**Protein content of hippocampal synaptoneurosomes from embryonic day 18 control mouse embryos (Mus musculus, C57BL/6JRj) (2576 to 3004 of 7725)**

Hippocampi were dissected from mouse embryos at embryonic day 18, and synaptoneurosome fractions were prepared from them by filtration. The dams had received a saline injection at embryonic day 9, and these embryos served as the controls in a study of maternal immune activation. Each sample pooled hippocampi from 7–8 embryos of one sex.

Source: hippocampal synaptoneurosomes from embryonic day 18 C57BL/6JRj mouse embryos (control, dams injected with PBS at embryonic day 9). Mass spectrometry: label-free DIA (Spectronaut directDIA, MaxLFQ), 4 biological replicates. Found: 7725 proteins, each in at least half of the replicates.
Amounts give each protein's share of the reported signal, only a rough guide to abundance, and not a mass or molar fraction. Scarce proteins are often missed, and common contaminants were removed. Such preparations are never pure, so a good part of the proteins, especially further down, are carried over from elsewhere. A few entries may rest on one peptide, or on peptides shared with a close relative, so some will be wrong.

F-BAR and double SH3 domains protein 2 (Fchsd2): 46 ppm; Small ribosomal subunit protein mS25 (Mrps25): 46 ppm; Extended synaptotagmin-2 (Esyt2): 46 ppm; Centromere/kinetochore protein zw10 homolog (Zw10): 46 ppm; Eukaryotic peptide chain release factor GTP-binding subunit ERF3A (Gspt1): 46 ppm; Myotrophin (Mtpn): 46 ppm; Serine/threonine-protein phosphatase 2A activator (Ptpa): 46 ppm; Scrapie-responsive protein 1 (Scrg1): 46 ppm; Putative monooxygenase p33MONOX (P33monox): 46 ppm; Lamin-B1 (Lmnb1): 46 ppm; Proliferating cell nuclear antigen (Pcna): 46 ppm.
Phosphatidylserine decarboxylase proenzyme, mitochondrial (Pisd): 46 ppm; Induced myeloid leukemia cell differentiation protein Mcl-1 homolog (Mcl1): 45 ppm; Sodium channel protein type 3 subunit alpha (Scn3a): 45 ppm; Serine/threonine-protein kinase SMG1 (Smg1): 45 ppm; Endoplasmic reticulum-Golgi intermediate compartment protein 2 (Ergic2): 45 ppm; Zinc finger protein 428 (Znf428): 45 ppm; AP-3 complex subunit beta-1 (Ap3b1): 45 ppm; 28 kDa heat- and acid-stable phosphoprotein (Pdap1): 45 ppm; Focal adhesion kinase 1 (Ptk2): 45 ppm; Acetyl-coenzyme A transporter 1 (Slc33a1): 45 ppm; Nectin-3 (Nectin3): 45 ppm.
Bifunctional heparan sulfate N-deacetylase/N-sulfotransferase 1 (Ndst1): 45 ppm; Septin-6 (Septin6): 45 ppm; Heat shock 70 kDa protein 4L (Hspa4l): 45 ppm; Keratinocyte-associated transmembrane protein 2 (Kct2): 45 ppm; Septin-8 (Septin8): 45 ppm; Rho guanine nucleotide exchange factor 12 (Arhgef12): 45 ppm; Multiple epidermal growth factor-like domains protein 9 (Megf9): 45 ppm; Structural maintenance of chromosomes protein 4 (Smc4): 45 ppm; Anoctamin-10 (Ano10): 45 ppm; Alpha-1,2-mannosyltransferase ALG9 (Alg9): 45 ppm; Acyl-protein thioesterase 1 (Lypla1): 45 ppm.
Ubiquitin carboxyl-terminal hydrolase 30 (Usp30): 45 ppm; Pre-mRNA-processing-splicing factor 8 (Prpf8): 45 ppm; SCY1-like protein 2 (Scyl2): 45 ppm; A-kinase anchor protein 7 isoform alpha (Akap7): 45 ppm; Ras-related protein Rab-31 (Rab31): 45 ppm; Calmodulin-regulated spectrin-associated protein 1 (Camsap1): 45 ppm; Tetraspanin-31 (Tspan31): 45 ppm; Lysophospholipid acyltransferase 5 (Lpcat3): 45 ppm; Protein zyg-11 homolog B (Zyg11b): 45 ppm; Replication protein A 32 kDa subunit (Rpa2): 45 ppm; Methylsterol monooxygenase 1 (Msmo1): 45 ppm.
Hamartin (Tsc1): 45 ppm; Dynein light chain 2, cytoplasmic (Dynll2): 45 ppm; Zinc finger Ran-binding domain-containing protein 2 (Zranb2): 45 ppm; UBX domain-containing protein 1 (Ubxn1): 44 ppm; Trophoblast glycoprotein (Tpbg): 44 ppm; BLOC-3 complex member HPS1 (Hps1): 44 ppm; Acyl-protein thioesterase 2 (Lypla2): 44 ppm; Serine/threonine-protein kinase mTOR (Mtor): 44 ppm; Activator of 90 kDa heat shock protein ATPase homolog 2 (Ahsa2): 44 ppm; Eukaryotic translation initiation factor 6 (Eif6): 44 ppm; Integral membrane protein 2C (Itm2c): 44 ppm.
Cysteine-rich hydrophobic domain-containing protein 2 (Chic2): 44 ppm; Splicing factor 3B subunit 3 (Sf3b3): 44 ppm; Protein phosphatase 1A (Ppm1a): 44 ppm; Protein FAM98A (Fam98a): 44 ppm; Protein spinster homolog 1 (Spns1): 44 ppm; Choline/ethanolaminephosphotransferase 1 (Cept1): 44 ppm; Selenoprotein N (Selenon): 44 ppm; Iron-sulfur cluster assembly factor IBA57, mitochondrial (Iba57): 44 ppm; Protein SCAI (Scai): 44 ppm; COP9 signalosome complex subunit 6 (Cops6): 44 ppm; Long-chain-fatty-acid--CoA ligase 6 (Acsl6): 44 ppm.
Transmembrane protein 9B (Tmem9b): 44 ppm; Protein O-mannosyl-transferase TMTC3 (Tmtc3): 44 ppm; Complex I assembly factor TMEM126B, mitochondrial (Tmem126b): 44 ppm; Adapter molecule crk (Crk): 44 ppm; Choline transporter-like protein 1 (Slc44a1): 44 ppm; RING finger protein 214 (Rnf214): 44 ppm; STE20/SPS1-related proline-alanine-rich protein kinase (Stk39): 44 ppm; Inositol polyphosphate 5-phosphatase OCRL (Ocrl): 44 ppm; Glycerol-3-phosphate dehydrogenase, mitochondrial (Gpd2): 44 ppm; Protein argonaute-1 (Ago1): 44 ppm; Prefoldin subunit 1 (Pfdn1): 43 ppm.
Suppressor of tumorigenicity 7 protein-like (St7l): 43 ppm; KH domain-containing RNA-binding protein QKI (Qki): 43 ppm; Alpha-N-acetylneuraminate alpha-2,8-sialyltransferase ST8SIA3 (St8sia3): 43 ppm; Enoyl-[acyl-carrier-protein] reductase, mitochondrial (Mecr): 43 ppm; Protein angel homolog 2 (Angel2): 43 ppm; Probable cysteine--tRNA ligase, mitochondrial (Cars2): 43 ppm; Eukaryotic translation initiation factor 4E (Eif4e): 43 ppm; Calcium-binding protein 39 (Cab39): 43 ppm; Sister chromatid cohesion protein PDS5 homolog B (Pds5b): 43 ppm; Eukaryotic translation initiation factor 3 subunit K (Eif3k): 43 ppm; Tropomyosin alpha-4 chain (Tpm4): 43 ppm.
TP53-regulated inhibitor of apoptosis 1 (Triap1): 43 ppm; Dedicator of cytokinesis protein 9 (Dock9): 43 ppm; Immunoglobulin superfamily member 21 (Igsf21): 43 ppm; Ubiquinol-cytochrome c reductase complex assembly factor 1 (Uqcc1): 43 ppm; Membralin (Tmem259): 43 ppm; Zinc finger ZZ-type and EF-hand domain-containing protein 1 (Zzef1): 43 ppm; PC4 and SFRS1-interacting protein (Psip1): 43 ppm; Small ribosomal subunit protein eS26 (Rps26): 43 ppm; Protein phosphatase methylesterase 1 (Ppme1): 43 ppm; Glutamyl-tRNA(Gln) amidotransferase subunit C, mitochondrial (Gatc): 43 ppm; ATP-dependent RNA helicase DDX39A (Ddx39a): 43 ppm.
Translational activator of cytochrome c oxidase 1 (Taco1): 43 ppm; Golgin subfamily A member 7B (GOLGA7B): 43 ppm; WD repeat-containing protein 20 (Wdr20): 43 ppm; Rho GTPase-activating protein 33 (Arhgap33): 43 ppm; Sulfite oxidase, mitochondrial (Suox): 43 ppm; Zinc transporter SLC39A7 (Slc39a7): 43 ppm; Caprin-2 (Caprin2): 43 ppm; Synaptotagmin-4 (Syt4): 43 ppm; IQ motif and SEC7 domain-containing protein 1 (Iqsec1): 43 ppm; Choline-phosphate cytidylyltransferase B (Pcyt1b): 43 ppm; YTH domain-containing family protein 2 (Ythdf2): 43 ppm.
Voltage-dependent R-type calcium channel subunit alpha-1E (Cacna1e): 43 ppm; H(+)/Cl(-) exchange transporter 3 (Clcn3): 43 ppm; H/ACA ribonucleoprotein complex subunit 1 (Gar1): 43 ppm; Ribosomal protein eL22-like 1 (Rpl22l1): 43 ppm; S-adenosylmethionine synthase isoform type-2 (Mat2a): 43 ppm; Sperm-associated antigen 5 (Spag5): 43 ppm; BET1-like protein (Bet1l): 43 ppm; Slit homolog 1 protein (Slit1): 43 ppm; Ribosome maturation protein SBDS (Sbds): 43 ppm; Proteasome adapter and scaffold protein ECM29 (Ecpas): 43 ppm; Solute carrier family 35 member F6 (Slc35f6): 42 ppm.
Acyl-CoA-binding domain-containing protein 5 (Acbd5): 42 ppm; Neuroligin-1 (Nlgn1): 42 ppm; Protein JTB (Jtb): 42 ppm; Anamorsin (Ciapin1): 42 ppm; Kinesin-like protein KIF26B (Kif26b): 42 ppm; Engulfment and cell motility protein 2 (Elmo2): 42 ppm; Sphingomyelin phosphodiesterase (Smpd1): 42 ppm; Translation factor Guf1, mitochondrial (Guf1): 42 ppm; UDP-N-acetylhexosamine pyrophosphorylase (Uap1): 42 ppm; Neuroligin 4-like (Nlgn4l): 42 ppm; Exosome complex exonuclease RRP44 (Dis3): 42 ppm.
Poly(U)-binding-splicing factor PUF60 (Puf60): 42 ppm; Serine--tRNA ligase, mitochondrial (Sars2): 42 ppm; Prefoldin subunit 5 (Pfdn5): 42 ppm; Arf-GAP with GTPase, ANK repeat and PH domain-containing protein 2 (Agap2): 42 ppm; Probable ATP-dependent RNA helicase DDX28 (Ddx28): 42 ppm; Ubiquitin-fold modifier 1 (Ufm1): 42 ppm; Myelin basic protein (Mbp): 42 ppm; Armadillo repeat-containing protein 6 (Armc6): 42 ppm; Proton-activated chloride channel (Pacc1): 42 ppm; WD repeat and FYVE domain-containing protein 3 (Wdfy3): 42 ppm; Membrane-bound transcription factor site-2 protease (Mbtps2): 42 ppm.
Trafficking protein particle complex subunit 4 (Trappc4): 42 ppm; Ganglioside-induced differentiation-associated protein 1-like 1 (Gdap1l1): 42 ppm; Exportin-5 (Xpo5): 42 ppm; Secretogranin-2 (Scg2): 42 ppm; Acyl-coenzyme A thioesterase 8 (Acot8): 42 ppm; Serine/threonine-protein kinase MARK2 (Mark2): 42 ppm; Insulin-like growth factor-binding protein 2 (Igfbp2): 42 ppm; Tryptophan--tRNA ligase, cytoplasmic (Wars1): 42 ppm; Probable ATP-dependent RNA helicase DDX46 (Ddx46): 42 ppm; Zinc transporter 7 (Slc30a7): 42 ppm; Ceramide synthase 6 (Cers6): 42 ppm.
FAD-linked sulfhydryl oxidase ALR (Gfer): 42 ppm; Ankyrin repeat and LEM domain-containing protein 2 (Ankle2): 42 ppm; Rab GTPase-binding effector protein 1 (Rabep1): 42 ppm; Transmembrane and coiled-coil domains protein 2 (Tmcc2): 41 ppm; Acetyl-coenzyme A synthetase 2-like, mitochondrial (Acss1): 41 ppm; Ubiquitin carboxyl-terminal hydrolase 24 (Usp24): 41 ppm; Transforming acidic coiled-coil-containing protein 2 (Tacc2): 41 ppm; Vacuolar protein sorting-associated protein 41 homolog (Vps41): 41 ppm; Carnitine O-acetyltransferase (Crat): 41 ppm; SH3 and PX domain-containing protein 2B (Sh3pxd2b): 41 ppm; C-Maf-inducing protein (Cmip): 41 ppm.
Eukaryotic translation elongation factor 1 epsilon-1 (Eef1e1): 41 ppm; ELMO domain-containing protein 2 (Elmod2): 41 ppm; Zinc finger and BTB domain-containing protein 18 (Zbtb18): 41 ppm; [F-actin]-monooxygenase MICAL3 (Mical3): 41 ppm; Syndecan-1 (Sdc1): 41 ppm; Ubiquitin-associated domain-containing protein 2 (Ubac2): 41 ppm; Hsp70-binding protein 1 (Hspbp1): 41 ppm; Sphingomyelin phosphodiesterase 4 (Smpd4): 41 ppm; Transcriptional activator protein Pur-alpha (Pura): 41 ppm; Small integral membrane protein 8 (Smim8): 41 ppm; Bcl-2 homologous antagonist/killer (Bak1): 41 ppm.
Fatty-acid amide hydrolase 1 (Faah): 41 ppm; Exostosin-like 3 (Extl3): 41 ppm; Glutamine synthetase (Glul): 41 ppm; FAS-associated factor 1 (Faf1): 41 ppm; Sodium-coupled neutral amino acid transporter 3 (Slc38a3): 41 ppm; EH domain-binding protein 1 (Ehbp1): 41 ppm; Sorcin (Sri): 41 ppm; Teneurin-1 (Tenm1): 41 ppm; Chloride intracellular channel protein 4 (Clic4): 41 ppm; Rab11 family-interacting protein 5 (Rab11fip5): 41 ppm; cAMP-dependent protein kinase type I-beta regulatory subunit (Prkar1b): 41 ppm.
Nischarin (Nisch): 41 ppm; Prenylated Rab acceptor protein 1 (Rabac1): 41 ppm; Twinfilin-2 (Twf2): 41 ppm; Talin-1 (Tln1): 41 ppm; Homeobox protein EMX1 (Emx1): 41 ppm; LYR motif-containing protein 2 (Lyrm2): 41 ppm; Protein lin-7 homolog A (Lin7a): 41 ppm; BRISC and BRCA1-A complex member 2 (Babam2): 41 ppm; Transmembrane emp24 domain-containing protein 9 (Tmed9): 41 ppm; Alanine--tRNA ligase, mitochondrial (Aars2): 41 ppm; Leucine-rich repeat transmembrane protein FLRT3 (Flrt3): 41 ppm.
Long-chain fatty acid transport protein 3 (Slc27a3): 41 ppm; Small ribosomal subunit protein uS14 (Rps29): 40 ppm; Thioredoxin reductase-like selenoprotein T (Selenot): 40 ppm; C2 domain-containing protein 5 (C2cd5): 40 ppm; La-related protein 4B (Larp4b): 40 ppm; SWI/SNF-related matrix-associated actin-dependent regulator of chromatin subfamily A member 4 (Smarca4): 40 ppm; Intermembrane lipid transfer protein VPS13A (Vps13a): 40 ppm; Histone H1.4 (H1-4): 40 ppm; GDNF family receptor alpha-1 (Gfra1): 40 ppm; Inosine triphosphate pyrophosphatase (Itpa): 40 ppm; 14 kDa phosphohistidine phosphatase (Phpt1): 40 ppm.
Thymosin beta-10 (Tmsb10): 40 ppm; CD99 antigen-like protein 2 (Cd99l2): 40 ppm; Trafficking protein particle complex subunit 1 (Trappc1): 40 ppm; Transmembrane protein 121B (Tmem121b): 40 ppm; G-rich sequence factor 1 (Grsf1): 40 ppm; Steryl-sulfatase (Sts): 40 ppm; Cadherin-8 (Cdh8): 40 ppm; Protein EFR3 homolog B (Efr3b): 40 ppm; 17S U2 SnRNP complex component HTATSF1 (Htatsf1): 40 ppm; Striatin-3 (Strn3): 40 ppm; Dihydroxyacetone phosphate acyltransferase (Gnpat): 40 ppm.
B-cell CLL/lymphoma 9 protein (Bcl9): 40 ppm; Oxaloacetate tautomerase Fahd2a, mitochondrial (Fahd2a): 40 ppm; Glycosylated lysosomal membrane protein (Glmp): 40 ppm; Large ribosomal subunit protein mL55 (Mrpl55): 40 ppm; Membrane-bound glycerophospholipid O-acyltransferase 2 (Mboat2): 40 ppm; Armadillo repeat-containing protein 8 (Armc8): 40 ppm; Protein SEC13 homolog (Sec13): 40 ppm; Epithelial discoidin domain-containing receptor 1 (Ddr1): 40 ppm; Uncharacterized protein KIAA2013 (Kiaa2013): 40 ppm; Tripartite motif-containing protein 66 (Trim66): 40 ppm; NEDD4 family-interacting protein 1 (Ndfip1): 40 ppm.
Armadillo repeat-containing X-linked protein 1 (Armcx1): 40 ppm; Mitochondrial antiviral-signaling protein (Mavs): 40 ppm; Cytochrome c oxidase assembly protein COX16 homolog, mitochondrial (Cox16): 39 ppm; Guanine nucleotide exchange factor DBS (Mcf2l): 39 ppm; Isopentenyl-diphosphate Delta-isomerase 1 (Idi1): 39 ppm; DNA repair protein XRCC1 (Xrcc1): 39 ppm; Vacuolar protein sorting-associated protein 51 homolog (Vps51): 39 ppm; Glutathione S-transferase kappa 1 (Gstk1): 39 ppm; Caveolin-1 (Cav1): 39 ppm; Very long chain fatty acid elongase 4 (Elovl4): 39 ppm; [Pyruvate dehydrogenase (acetyl-transferring)] kinase isozyme 2, mitochondrial (Pdk2): 39 ppm.
DnaJ homolog subfamily C member 2 (Dnajc2): 39 ppm; Protein shisa-7 (Shisa7): 39 ppm; Derlin-2 (Derl2): 39 ppm; Syntaxin-18 (Stx18): 39 ppm; Vacuole membrane protein 1 (Vmp1): 39 ppm; Vacuolar protein sorting-associated protein 8 homolog (Vps8): 39 ppm; Phosphatidylinositol-3,5-bisphosphate 3-phosphatase MTMR2 (Mtmr2): 39 ppm; Large ribosomal subunit protein bL35m (Mrpl35): 39 ppm; Methylthioribose-1-phosphate isomerase (Mri1): 39 ppm; Pleckstrin homology domain-containing family H member 3 (Plekhh3): 39 ppm; Adenylate kinase isoenzyme 1 (Ak1): 39 ppm.
Cell division cycle protein 23 homolog (Cdc23): 39 ppm; Protein PRRC2B (Prrc2b): 39 ppm; Nuclear receptor-binding protein 2 (Nrbp2): 39 ppm; Complexin-2 (Cplx2): 39 ppm; Disks large homolog 2 (Dlg2): 39 ppm; SH3 domain-binding protein 4 (Sh3bp4): 39 ppm; Jupiter microtubule associated homolog 1 (Jpt1): 39 ppm; Leukotriene A-4 hydrolase (Lta4h): 39 ppm; BOS complex subunit TMEM147 (Tmem147): 39 ppm; tRNA pseudouridine synthase-like 1 (Pusl1): 39 ppm; UBX domain-containing protein 6 (Ubxn6): 39 ppm.
Programmed cell death protein 4 (Pdcd4): 39 ppm; cAMP-regulated phosphoprotein 19 (Arpp19): 39 ppm; Proteasome activator complex subunit 3 (Psme3): 39 ppm; Gamma-tubulin complex component 2 (Tubgcp2): 39 ppm; SNARE-associated protein Snapin (Snapin): 39 ppm; Zinc transporter ZIP11 (Slc39a11): 39 ppm; Erlin-1 (Erlin1): 38 ppm; Neuron navigator 3 (Nav3): 38 ppm; Disco-interacting protein 2 homolog B (Dip2b): 38 ppm; Nuclear distribution protein nudE homolog 1 (Nde1): 38 ppm; Oxysterol-binding protein 1 (Osbp): 38 ppm.
Dynein light chain Tctex-type 1 (Dynlt1): 38 ppm; AP-1 complex subunit sigma-1A (Ap1s1): 38 ppm; Rho-associated protein kinase 2 (Rock2): 38 ppm; Small ribosomal subunit protein mS37 (Chchd1): 38 ppm; Thioredoxin domain-containing protein 15 (Txndc15): 38 ppm; Protein MANBAL (Manbal): 38 ppm; Bis(5'-nucleosyl)-tetraphosphatase [asymmetrical] (Nudt2): 38 ppm; Large ribosomal subunit protein mL54 (Mrpl54): 38 ppm; Neuronal pentraxin-1 (Nptx1): 38 ppm; Protein phosphatase 1 regulatory subunit 1A (Ppp1r1a): 38 ppm; Volume-regulated anion channel subunit LRRC8B (Lrrc8b): 38 ppm.
Copper-transporting ATPase 1 (Atp7a): 38 ppm; Cadherin-10 (Cdh10): 38 ppm; Mitochondrial peptide methionine sulfoxide reductase (Msra): 38 ppm; Hemoglobin subunit zeta (Hbz): 38 ppm; FMR1-interacting protein NUFIP2 (Nufip2): 38 ppm; Protein kish-B (Tmem167b): 38 ppm; Disabled homolog 2-interacting protein (Dab2ip): 38 ppm; Protein phosphatase 1B (Ppm1b): 38 ppm; Tuberin (Tsc2): 38 ppm; Gem-associated protein 5 (Gemin5): 38 ppm; V-type proton ATPase subunit G 1 (Atp6v1g1): 38 ppm.
DNA-directed RNA polymerase II subunit RPB2 (Polr2b): 38 ppm; Pituitary tumor-transforming gene 1 protein-interacting protein (Pttg1ip): 38 ppm; Prostamide/prostaglandin F synthase (Prxl2b): 38 ppm; Uncharacterized protein C1orf21 homolog (Q8K207): 38 ppm; Sortilin-related receptor (Sorl1): 38 ppm; Sarcolemmal membrane-associated protein (Slmap): 38 ppm; Neuron-specific calcium-binding protein hippocalcin (Hpca): 38 ppm; Phosphoserine phosphatase (Psph): 38 ppm; SH3-containing GRB2-like protein 3-interacting protein 1 (Sgip1): 38 ppm; Peroxisomal targeting signal 1 receptor (Pex5): 38 ppm; Glucose 1,6-bisphosphate synthase (Pgm2l1): 38 ppm.
Mammalian ependymin-related protein 1 (Epdr1): 38 ppm; Rho GTPase-activating protein 35 (Arhgap35): 38 ppm; Mitochondrial ribosome-associated GTPase 1 (Mtg1): 37 ppm; Beta-hexosaminidase subunit beta (Hexb): 37 ppm; Mitochondrial import inner membrane translocase subunit Tim13 (Timm13): 37 ppm; TGF-beta receptor type-1 (Tgfbr1): 37 ppm; Alkaline phosphatase, tissue-nonspecific isozyme (Alpl): 37 ppm; Vacuolar protein sorting-associated protein 53 homolog (Vps53): 37 ppm; Solute carrier organic anion transporter family member 3A1 (Slco3a1): 37 ppm; Fermitin family homolog 2 (Fermt2): 37 ppm; Tetratricopeptide repeat protein 1 (Ttc1): 37 ppm.
Potassium voltage-gated channel subfamily KQT member 2 (Kcnq2): 37 ppm; DNA replication licensing factor MCM3 (Mcm3): 37 ppm; SH3 and multiple ankyrin repeat domains protein 2 (Shank2): 37 ppm; Dimethyladenosine transferase 1, mitochondrial (Tfb1m): 37 ppm; Pleckstrin homology domain-containing family O member 1 (Plekho1): 37 ppm; Glycerophosphodiester phosphodiesterase domain-containing protein 5 (Gdpd5): 37 ppm; ATP-binding cassette sub-family B member 10, mitochondrial (Abcb10): 37 ppm; Malignant T-cell-amplified sequence 1 (Mcts1): 37 ppm; Gamma-aminobutyric acid receptor subunit beta-1 (Gabrb1): 37 ppm; GDP-fucose protein O-fucosyltransferase 2 (Pofut2): 37 ppm; 3-beta-hydroxysteroid-Delta(8),Delta(7)-isomerase (Ebp): 37 ppm.
Latexin (Lxn): 37 ppm; Claudin-3 (Cldn3): 37 ppm; Exocyst complex component 6 (Exoc6): 37 ppm; Translation initiation factor eIF2B subunit epsilon (Eif2b5): 37 ppm; Metastasis-associated protein MTA2 (Mta2): 37 ppm; Guanine nucleotide-binding protein-like 1 (Gnl1): 37 ppm; Ubiquitin-like modifier-activating enzyme ATG7 (Atg7): 37 ppm; Complement component receptor 1-like protein (Cr1l): 37 ppm; Protein C-mannosyl-transferase DPY19L3 (Dpy19l3): 37 ppm; 6-phosphogluconolactonase (Pgls): 37 ppm; Actin-related protein 2/3 complex subunit 5 (Arpc5): 37 ppm.
Influenza virus NS1A-binding protein homolog (Ivns1abp): 37 ppm; Protein-L-histidine N-pros-methyltransferase (Mettl9): 37 ppm; Growth arrest-specific protein 1 (Gas1): 37 ppm; SLIT and NTRK-like protein 2 (Slitrk2): 37 ppm; Carboxyl-terminal PDZ ligand of neuronal nitric oxide synthase protein (Nos1ap): 37 ppm; Leucine-rich repeat transmembrane neuronal protein 1 (Lrrtm1): 37 ppm; Delta-aminolevulinic acid dehydratase (Alad): 37 ppm; Integrin alpha-5 (Itga5): 37 ppm; Anaphase-promoting complex subunit 5 (Anapc5): 37 ppm; Spermine synthase (Sms): 37 ppm; Thioredoxin domain-containing protein 9 (Txndc9): 37 ppm.
Uncharacterized protein C6orf47 homolog (D17h6s53e): 37 ppm; Ankyrin repeat domain-containing protein 17 (Ankrd17): 37 ppm; Nucleolar transcription factor 1 (Ubtf): 37 ppm; Phospholipid-transporting ATPase 11C (Atp11c): 37 ppm; Cleavage and polyadenylation specificity factor subunit 7 (Cpsf7): 36 ppm; Inactive phospholipase C-like protein 2 (Plcl2): 36 ppm; DNA replication licensing factor MCM5 (Mcm5): 36 ppm; Transmembrane protein 178A (Tmem178a): 36 ppm; Thymidine kinase 2, mitochondrial (Tk2): 36 ppm; Fibrinogen beta chain (Fgb): 36 ppm; Golgi to ER traffic protein 4 homolog (Get4): 36 ppm.
Serine/threonine-protein kinase PAK 5 (Pak5): 36 ppm; Trafficking protein particle complex subunit 9 (Trappc9): 36 ppm; Cytohesin-1 (Cyth1): 36 ppm; Glutathione S-transferase LANCL1 (Lancl1): 36 ppm; Pituitary adenylate cyclase-activating polypeptide type I receptor (Adcyap1r1): 36 ppm; Matrix metalloproteinase-14 (Mmp14): 36 ppm; Lipid droplet-regulating VLDL assembly factor AUP1 (Aup1): 36 ppm; Anaphase-promoting complex subunit 1 (Anapc1): 36 ppm; Ganglioside GM2 activator (Gm2a): 36 ppm; 3-phosphoinositide-dependent protein kinase 1 (Pdpk1): 36 ppm; Neurofilament light polypeptide (Nefl): 36 ppm.
Serine/threonine-protein kinase D1 (Prkd1): 36 ppm; 5-formyltetrahydrofolate cyclo-ligase (Mthfs): 36 ppm; MAP/microtubule affinity-regulating kinase 4 (Mark4): 36 ppm; Vacuolar protein sorting-associated protein 28 homolog (Vps28): 36 ppm; Tyrosine-protein phosphatase non-receptor type 2 (Ptpn2): 36 ppm; COUP transcription factor 2 (Nr2f2): 36 ppm; Nucleolar protein 56 (Nop56): 36 ppm; SLIT and NTRK-like protein 3 (Slitrk3): 36 ppm; Small integral membrane protein 7 (Smim7): 36 ppm; Band 4.1-like protein 5 (Epb41l5): 36 ppm; Palmitoyl-protein thioesterase 1 (Ppt1): 36 ppm.
Solute carrier family 49 member 4 (Slc49a4): 36 ppm; Protein furry homolog (Fry): 36 ppm; Sodium-dependent neutral amino acid transporter SLC6A17 (Slc6a17): 36 ppm; Tomoregulin-2 (Tmeff2): 36 ppm; AP2-associated protein kinase 1 (Aak1): 36 ppm; Ras-related protein R-Ras (Rras): 36 ppm; Transmembrane protein 230 (Tmem230): 36 ppm; Ras-related protein Rab-2B (Rab2b): 36 ppm; Transmembrane protein 192 (Tmem192): 36 ppm; Monocarboxylate transporter 2 (Slc16a7): 36 ppm; Stathmin-4 (Stmn4): 36 ppm.
Adenylosuccinate lyase (Adsl): 36 ppm; Ufm1-specific protease 2 (Ufsp2): 36 ppm; Phospholipid-transporting ATPase ABCA1 (Abca1): 36 ppm; Gamma-aminobutyric acid receptor-associated protein-like 2 (Gabarapl2): 36 ppm; Branched-chain-amino-acid aminotransferase, mitochondrial (Bcat2): 36 ppm; Serine/threonine-protein phosphatase 2A 65 kDa regulatory subunit A beta isoform (Ppp2r1b): 36 ppm; Host cell factor 1 (Hcfc1): 36 ppm; Phosphatase and actin regulator 1 (Phactr1): 36 ppm; DNA replication licensing factor MCM4 (Mcm4): 36 ppm; Aminoacyl tRNA synthase complex-interacting multifunctional protein 2 (Aimp2): 36 ppm; ATP synthase mitochondrial F1 complex assembly factor 2 (Atpaf2): 36 ppm.
Adenylate cyclase type 3 (Adcy3): 36 ppm; Microfibrillar-associated protein 2 (Mfap2): 36 ppm; Tetratricopeptide repeat protein 7B (Ttc7b): 36 ppm; Zinc finger protein 57 (Zfp57): 36 ppm; UMP-CMP kinase 2, mitochondrial (Cmpk2): 36 ppm; Voltage-dependent N-type calcium channel subunit alpha-1B (Cacna1b): 36 ppm; Palmitoyltransferase ZDHHC3 (Zdhhc3): 36 ppm; Guanine nucleotide-binding protein G(I)/G(S)/G(O) subunit gamma-10 (Gng10): 35 ppm; AT-rich interactive domain-containing protein 1A (Arid1a): 35 ppm; Phosphatidylinositol 4-phosphate 5-kinase type-1 gamma (Pip5k1c): 35 ppm; Maspardin (Spg21): 35 ppm.
Monoacylglycerol lipase ABHD6 (Abhd6): 35 ppm; Metabotropic glutamate receptor 7 (Grm7): 35 ppm; Ran-binding protein 3 (Ranbp3): 35 ppm; Protein crumbs homolog 2 (Crb2): 35 ppm; Endophilin-A1 (Sh3gl2): 35 ppm; Glucocorticoid modulatory element-binding protein 2 (Gmeb2): 35 ppm; Ribonucleoprotein PTB-binding 1 (Raver1): 35 ppm; Cell division cycle protein 16 homolog (Cdc16): 35 ppm; Dystrophin (Dmd): 35 ppm; Myc box-dependent-interacting protein 1 (Bin1): 35 ppm; Anoctamin-8 (Ano8): 35 ppm.